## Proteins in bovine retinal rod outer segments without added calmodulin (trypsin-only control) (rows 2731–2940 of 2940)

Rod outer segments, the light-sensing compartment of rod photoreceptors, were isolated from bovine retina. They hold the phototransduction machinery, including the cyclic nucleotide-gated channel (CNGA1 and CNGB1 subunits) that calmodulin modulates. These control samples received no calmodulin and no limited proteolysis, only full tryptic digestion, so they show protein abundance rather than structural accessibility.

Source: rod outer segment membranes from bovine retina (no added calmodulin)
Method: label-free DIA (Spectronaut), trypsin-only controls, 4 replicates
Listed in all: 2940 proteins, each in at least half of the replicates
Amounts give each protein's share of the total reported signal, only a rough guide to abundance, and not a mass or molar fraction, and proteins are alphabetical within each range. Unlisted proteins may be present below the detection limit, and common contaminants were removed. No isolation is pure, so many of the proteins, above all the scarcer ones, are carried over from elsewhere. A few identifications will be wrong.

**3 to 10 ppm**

| symbol | name |
| --- | --- |
| A0A0A0MP92 |  |
| A0A3Q1LR37 |  |
| ABCA3 | ATP binding cassette subfamily A member 3 |
| ABCF2 | ATP-binding cassette sub-family F member 2 |
| ACAD11 | Acyl-CoA dehydrogenase family member 11 |
| ACTN1 | Alpha-actinin-1 |
| ACYP2 | Acylphosphatase-2 |
| ADO | 2-aminoethanethiol dioxygenase |
| AGL | Glycogen debranching enzyme |
| AIMP1 | Aminoacyl tRNA synthetase complex interacting multifunctional protein 1 |
| ALDH4A1 | Delta-1-pyrroline-5-carboxylate dehydrogenase, mitochondrial |
| AMACR | Solute carrier family 45 member 2 |
| AMT | Aminomethyltransferase, mitochondrial |
| ANKLE2 | Ankyrin repeat and LEM domain-containing protein 2 |
| ANO8 | Anoctamin |
| ANTXR1 | Anthrax toxin receptor |
| AP1G1 | AP-1 complex subunit gamma |
| AP3S1 | AP-3 complex subunit sigma-1 |
| ARFGAP2 | ADP-ribosylation factor GTPase-activating protein 2 |
| ARHGAP39 | Rho GTPase activating protein 39 |
| ATG9A | Autophagy-related protein 9A |
| ATL3 | ATL3 protein |
| ATP13A1 | Endoplasmic reticulum transmembrane helix translocase |
| ATP13A2 | Polyamine-transporting ATPase 13A2 |
| ATP6V0C | V-type proton ATPase 16 kDa proteolipid subunit c |
| B4GALT4 | Beta-1,4-galactosyltransferase |
| BAIAP2 | BAR/IMD domain-containing adapter protein 2 |
| BBIP1 | BBSome interacting protein 1 |
| BNIP3 | BCL2/adenovirus E1B 19 kDa protein-interacting protein 3 |
| BNIP3L | BCL2/adenovirus E1B 19 kDa protein-interacting protein 3-like |
| CACNA2D3 | Calcium voltage-gated channel auxiliary subunit alpha2delta 3 |
| CACNA2D4 | Calcium voltage-gated channel auxiliary subunit alpha2delta 4 |
| CAMLG | Guided entry of tail-anchored proteins factor |
| CAMSAP2 | Calmodulin regulated spectrin associated protein family member 2 |
| CBR1 | Carbonyl reductase [NADPH] 1 |
| CCDC177 | Coiled-coil domain containing 177 |
| CDH10 | Cadherin-10 |
| CDH11 | Cadherin 11 |
| CEMIP2 | hyaluronoglucosaminidase |
| CHGA | Chromogranin-A |
| CLEC2L | C-type lectin domain family 2 member L |
| CLYBL | Citramalyl-CoA lyase |
| CMAS | N-acylneuraminate cytidylyltransferase |
| CNGB3 | Cyclic nucleotide gated channel subunit beta 3 |
| COPB1 | Coatomer subunit beta |
| COPB2 | Coatomer subunit beta' |
| CSNK1D | Casein kinase I isoform delta |
| CTTN | Src substrate cortactin |
| CUL1 | Cullin-1 |
| CUL5 | Cullin-5 |
| CYGB | Cytoglobin |
| CYP51A1 | Lanosterol 14-alpha demethylase |
| CYRIB | CYFIP-related Rac1 interactor B |
| DDX19A | ATP-dependent RNA helicase DDX19A |
| DEK | Protein DEK |
| DHRS4 | Dehydrogenase/reductase SDR family member 4 |
| DLG2 | Discs large MAGUK scaffold protein 2 |
| DNAJA4 | DnaJ heat shock protein family (Hsp40) member A4 |
| DNAJC13 | DnaJ heat shock protein family (Hsp40) member C13 |
| DNAJC16 | DnaJ homolog subfamily C member 16 |
| DNASE1L1 | Deoxyribonuclease-1-like 1 |
| DOCK9 | Dedicator of cytokinesis 9 |
| DPP7 | Dipeptidyl peptidase 2 |
| E1BPM0 |  |
| EEFSEC | Selenocysteine-specific elongation factor |
| EFCAB14 | EF-hand calcium binding domain 14 |
| EIF2S1 | Eukaryotic translation initiation factor 2 subunit 1 |
| EIF2S2 | Eukaryotic translation initiation factor 2 subunit 2 |
| EIF3D | Eukaryotic translation initiation factor 3 subunit D |
| EIF4G1 | Eukaryotic translation initiation factor 4 gamma 1 |
| EIF5 | Eukaryotic translation initiation factor 5 |
| ENY2 | Transcription and mRNA export factor ENY2 |
| EPHX2 | Bifunctional epoxide hydrolase 2 |
| ERLIN1 | Erlin |
| EXOC6B | Exocyst complex component |
| FAM120C | Family with sequence similarity 120 member C |
| FAM131B | Family with sequence similarity 131 member B |
| FDFT1 | Squalene synthase |
| FNDC3A | Fibronectin type-III domain-containing protein 3A |
| FRRS1L | Ferric chelate reductase 1 like |
| G3BP2 | G3BP stress granule assembly factor 2 |
| GALNT10 | Polypeptide N-acetylgalactosaminyltransferase |
| GC | Vitamin D-binding protein |
| GCN1 | Stalled ribosome sensor GCN1 |
| GLS | glutaminase |
| GOLGA2 | Golgin A2 |
| GPAT4 | Glycerol-3-phosphate acyltransferase 4 |
| GPT2 | alanine transaminase |
| GRAMD4 | GRAM domain-containing protein 4 |
| GRIPAP1 | GRIP1 associated protein 1 |
| GRN | Progranulin |
| GSTT1 | Glutathione S-transferase theta-1 |
| HAX1 | HCLS1-associated protein X-1 |
| HEPH | Hephaestin |
| HNRPC | Heterogeneous nuclear ribonucleoprotein C (C1/C2) |
| HYI | Putative hydroxypyruvate isomerase |
| IAH1 | Isoamyl acetate-hydrolyzing esterase 1 homolog |
| ICAM1 | Intercellular adhesion molecule 1 |
| IDI1 | Isopentenyl-diphosphate Delta-isomerase 1 |
| IGSF3 | Immunoglobulin superfamily member 3 |
| IL1RAPL1 | Interleukin-1 receptor accessory protein-like 1 |
| IL6ST | Interleukin 6 cytokine family signal transducer |
| ILF2 | Interleukin enhancer-binding factor 2 |
| KCTD16 | Potassium channel tetramerization domain containing 16 |
| KIDINS220 | Kinase D interacting substrate 220 |
| KIF3B | Kinesin-like protein |
| KLC4 | Kinesin light chain 4 |
| KRT8 | Keratin, type II cytoskeletal 8 |
| LGR4 | Leucine-rich repeat-containing G-protein coupled receptor 4 |
| LHPP | Phospholysine phosphohistidine inorganic pyrophosphate phosphatase |
| LIMCH1 | LIM and calponin homology domains 1 |
| LMNB1 | Lamin B1 |
| LMNB2 | Lamin-B2 |
| LYRM4 | LYR motif-containing protein 4 |
| MANEAL | MGC152422 protein |
| MARK1 | Serine/threonine-protein kinase MARK1 |
| MBLAC1 | Metallo-beta-lactamase domain-containing protein 1 |
| MMAB | Corrinoid adenosyltransferase MMAB |
| MPDZ | Multiple PDZ domain protein |
| MPP1 | 55 kDa erythrocyte membrane protein |
| MPP7 | MAGUK p55 subfamily member 7 |
| MRPL43 | Large ribosomal subunit protein mL43 |
| MRPS26 | Small ribosomal subunit protein mS26 |
| MSRA | Mitochondrial peptide methionine sulfoxide reductase |
| NBAS | NBAS subunit of NRZ tethering complex |
| NCS1 | Neuronal calcium sensor 1 |
| NEO1 | Neogenin 1 |
| NIBAN1 | Niban apoptosis regulator 1 |
| NIF3L1 | NIF3-like protein 1 |
| NIM1K | Serine/threonine-protein kinase NIM1 |
| NRXN1 | Neurexin-1 |
| OARD1 | ADP-ribose glycohydrolase OARD1 |
| PABPC4 | Polyadenylate-binding protein |
| PCDHGC3 | Protocadherin gamma subfamily B, 4 |
| PGAM2 | Phosphoglycerate mutase 2 |
| PIP5K1C | Phosphatidylinositol-4-phosphate 5-kinase type 1 gamma |
| PLCB1 | 1-phosphatidylinositol 4,5-bisphosphate phosphodiesterase beta-1 |
| PLCD1 | 1-phosphatidylinositol 4,5-bisphosphate phosphodiesterase delta-1 |
| PLD2 | Phospholipase D2 |
| PMM2 | Phosphomannomutase 2 |
| PPM1B | Protein phosphatase 1B |
| PTCD3 | Small ribosomal subunit protein mS39 |
| PTPN23 | Tyrosine-protein phosphatase non-receptor type 23 |
| RAB3GAP2 | RAB3 GTPase activating non-catalytic protein subunit 2 |
| RAD23A | UV excision repair protein RAD23 homolog A |
| RAE1 | mRNA export factor |
| RBM14 | RNA-binding protein 14 |
| REPS1 | RALBP1 associated Eps domain containing 1 |
| RGN | Regucalcin |
| RNF150 | RING finger protein 150 |
| RPS6KA3 | Ribosomal protein S6 kinase |
| RRAGC | Ras-related GTP-binding protein |
| RYR2 | Ryanodine receptor 2 |
| SBDS | Ribosome maturation protein SBDS |
| SCAI | Suppressor of cancer cell invasion |
| SCN3B | Sodium channel regulatory subunit beta-3 |
| SCRN3 | Secernin-3 |
| SF1 | Splicing factor 1 |
| SLC13A3 | Solute carrier family 13 member 3 |
| SLC25A42 | Mitochondrial coenzyme A transporter SLC25A42 |
| SLC27A6 | long-chain-fatty-acid--CoA ligase |
| SLC39A14 | Metal cation symporter ZIP14 |
| SMC1A | Structural maintenance of chromosomes protein 1A |
| SMC3 | Structural maintenance of chromosomes protein 3 |
| SORBS1 | Sorbin and SH3 domain containing 1 |
| SORD | Sorbitol dehydrogenase |
| SPRED3 | Sprouty related EVH1 domain containing 3 |
| SPTBN2 | Spectrin beta chain |
| STK24 | Serine/threonine-protein kinase 24 |
| STK38L | non-specific serine/threonine protein kinase |
| STT3A | Dolichyl-diphosphooligosaccharide--protein glycosyltransferase subunit STT3A |
| TBC1D10B | TBC1 domain family member 10B |
| THEM4 | Acyl-coenzyme A thioesterase THEM4 |
| TMCC1 | Transmembrane and coiled-coil domain family 1 |
| TOR1A | Torsin-1A |
| TPRG1L | Tumor protein p63-regulated gene 1-like protein |
| TRIM25 | E3 ubiquitin/ISG15 ligase TRIM25 |
| TRNT1 | CCA tRNA nucleotidyltransferase 1, mitochondrial |
| TST | Thiosulfate sulfurtransferase |
| UACA | Uveal autoantigen with coiled-coil domains and ankyrin repeats protein |
| UBA5 | Ubiquitin-like modifier-activating enzyme 5 |
| UQCC1 | Ubiquinol-cytochrome c reductase complex assembly factor 1 |
| USP10 | Ubiquitin carboxyl-terminal hydrolase 10 |
| USP9X | ubiquitinyl hydrolase 1 |
| VPS13C | Vacuolar protein sorting 13 homolog C |
| WASF1 | Actin-binding protein WASF1 |
| WDR47 | WD repeat domain 47 |
| XPO1 | Exportin-1 |

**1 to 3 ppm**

| gene | name |
| --- | --- |
| A0A3Q1LQ75 |  |
| ALG9 | Mannosyltransferase |
| APPL1 | DCC-interacting protein 13-alpha |
| BAG5 | BAG family molecular chaperone regulator 5 |
| CDC42BPB | Serine/threonine-protein kinase MRCK beta |
| CEP170 | Centrosomal protein 170 |
| DGUOK | Deoxyguanosine kinase |
| DIP2C | Disco interacting C |
| DOCK7 | Dedicator of cytokinesis 7 |
| HDGFL2 | Hepatoma-derived growth factor-related protein 2 |
| IZUMO4 | IZUMO family member 4 |
| KCTD8 | Potassium channel tetramerization domain containing 8 |
| MTOR | Serine/threonine-protein kinase mTOR |
| MVP | Major vault protein |
| PLCB4 | 1-phosphatidylinositol 4,5-bisphosphate phosphodiesterase beta-4 |
| RAP1GAP | RAP1 GTPase activating protein |
| RENBP | N-acylglucosamine 2-epimerase |
| SHISA6 | Shisa family member 6 |
| USH2A | Usherin |
| YTHDF3 | YTH domain-containing family protein |
| ZNF512 | Zinc finger protein 512 |

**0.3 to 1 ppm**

| gene name | protein name |
| --- | --- |
| CYP11A1 | Cholesterol side-chain cleavage enzyme, mitochondrial |